# PP_1549 (Transcriptional regulator, Cro/CI family) in Pseudomonas putida

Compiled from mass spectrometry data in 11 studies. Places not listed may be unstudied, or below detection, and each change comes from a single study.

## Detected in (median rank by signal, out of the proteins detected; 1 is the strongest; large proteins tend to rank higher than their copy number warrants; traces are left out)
cultured cells — rank 1200 of 2100 (9 studies, middle half 1100 to 1500)

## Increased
engineered Pseudomonas putida KT2440 strain 2162 cells | gacA deletion vs parent strain | 1.6x (n=4)
Pseudomonas putida KT2440 wild-type strain cultures | acetate vs glucose as carbon source | 3.2x (n=3)
Pseudomonas putida KT2440 isoprenol-producing CRISPRi strains | CRISPRi of PP_0812, PP_0815 vs control strain | 2.9x (n=3)